## CG33303 (Dolichyl-diphosphooligosaccharide--protein glycosyltransferase subunit 1) in Drosophila melanogaster

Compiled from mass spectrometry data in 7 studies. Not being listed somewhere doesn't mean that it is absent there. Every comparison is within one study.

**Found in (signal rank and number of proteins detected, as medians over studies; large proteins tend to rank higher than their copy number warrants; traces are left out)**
• male accessory gland; #38 of 1500 (1 study)
• S2R+ cells; #190 of 4200 (1 study)
• trachea; #220 of 700 (1 study)
• female reproductive tract; #390 of 1700 (1 study)
• whole body; #790 of 3100 (1 study)
• midgut; #560 of 1400 (1 study)

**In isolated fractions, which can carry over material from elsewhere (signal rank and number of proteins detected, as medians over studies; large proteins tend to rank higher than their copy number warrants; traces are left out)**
• S2 cells, lipid droplets; #77 of 4100 (1 study)
• embryo, nucleus; #210 of 3600 (1 study)

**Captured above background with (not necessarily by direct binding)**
• NeutrAvidin pull-downs of biotinylated proteins from fat body of Drosophila melanogaster larvae 6 h after wing imaginal disc ablation; Golgi Mgat2-TurboID vs cytosolic V5-TurboID labeling: 3× (n=3)
• NeutrAvidin pull-downs of biotinylated proteins from fat body of Drosophila melanogaster larvae 6 h after wing imaginal disc ablation; ER BirA*G3-ER vs cytosolic V5-TurboID labeling: 2.8× (n=3)
• NeutrAvidin pull-downs of biotinylated proteins from fat body of Drosophila melanogaster larvae 0 h after wing imaginal disc ablation; Golgi Mgat2-TurboID vs cytosolic V5-TurboID labeling: 3.3× (n=3)
• NeutrAvidin pull-downs of biotinylated proteins from fat body of Drosophila melanogaster larvae 0 h after wing imaginal disc ablation; ER BirA*G3-ER vs cytosolic V5-TurboID labeling: 2.8× (n=3)
• NeutrAvidin pull-downs of biotinylated proteins from fat body of non-ablated Drosophila melanogaster larvae, sampled at the 6 h time point; Golgi Mgat2-TurboID vs lacZ without TurboID: 2.7× (n=3)